== Chorismate synthase (aroC), Clostridioides difficile ==

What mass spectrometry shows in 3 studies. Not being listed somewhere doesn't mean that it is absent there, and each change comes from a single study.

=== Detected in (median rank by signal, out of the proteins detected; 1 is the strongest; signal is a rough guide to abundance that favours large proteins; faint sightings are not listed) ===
spores  no. 520 of 1100 (1 study)
cultured cells  no. 810 of 1600 (1 study)
cultured cells (Clostridioides difficile with Agathobacter rectalis)  no. 1100 of 1700 (1 study)